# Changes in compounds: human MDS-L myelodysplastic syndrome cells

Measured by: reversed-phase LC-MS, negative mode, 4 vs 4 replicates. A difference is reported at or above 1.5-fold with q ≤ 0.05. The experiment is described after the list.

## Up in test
- Fructose 1,6-bisphosphate	18-fold, 4/4 agree
- Sugar alcohol	13-fold, 4/4 agree
- Hexose phosphate	10-fold, 4/4 agree
- Phosphocreatine	4.1-fold, 4/4 agree
- Arabitol or Xylitol or Ribitol	2.4-fold, 4/4 agree
- Glyceraldehyde 3-phosphate or Dihydroxyacetone phosphate	2.4-fold, 4/4 agree
- FA 20:5	1.8-fold, 4/4 agree
- Pyruvic acid	1.7-fold, 4/4 agree
- Fumaric acid	1.5-fold, 4/4 agree

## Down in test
- AMP	2.4-fold, 4/4 agree
- Dehydroascorbic acid	2.3-fold, 4/4 agree
- Glycerol 3-phosphate	2.3-fold, 4/4 agree
- 2-Hydroxyglutaric acid	2.1-fold, 4/4 agree
- 2-Oxoglutaric acid	1.9-fold, 4/4 agree
- UDP	1.9-fold, 4/4 agree
- ADP	1.7-fold, 4/4 agree
- S1P	1.7-fold, 4/4 agree
- GDP	1.6-fold, 4/4 agree

The comparison: 100 nM OT82 vs untreated. MDS-L cells, a human high-risk myelodysplastic syndrome line, were treated for 24 h with 100 nM OT82 or with DMSO. OT82 blocks NAMPT, the rate-limiting enzyme of NAD salvage, lowering cellular NAD. NAD+ is the cofactor for glyceraldehyde-3-phosphate dehydrogenase in glycolysis and for several citric acid cycle dehydrogenases.

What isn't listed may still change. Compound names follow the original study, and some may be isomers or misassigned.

Among the largest increases are sugar phosphates upstream of glyceraldehyde-3-phosphate dehydrogenase, with fructose 1,6-bisphosphate up 17.6-fold and hexose phosphate up 10.5-fold. AMP, ADP, GDP and UDP fall, as do 2-oxoglutarate and 2-hydroxyglutarate.